NIT2 – Omega-amidase NIT2, Equus caballus

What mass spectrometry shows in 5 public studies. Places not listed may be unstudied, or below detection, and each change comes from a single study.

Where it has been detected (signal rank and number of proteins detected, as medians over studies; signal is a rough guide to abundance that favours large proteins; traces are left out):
  superficial digital flexor tendon — #94 of 4600 (1 study)
  common digital extensor tendon — #88 of 3800 (1 study)
  deep digital flexor tendon — #99 of 3900 (1 study)
  right atrium — #620 of 3900 (2 studies, 550 to 680)
  left atrium — #640 of 3100 (3 studies, 620 to 840)
  right ventricle — #790 of 4600 (1 study)
  left ventricle — #740 of 3600 (2 studies, 620 to 850)
  articular cartilage — #1100 of 3000 (1 study)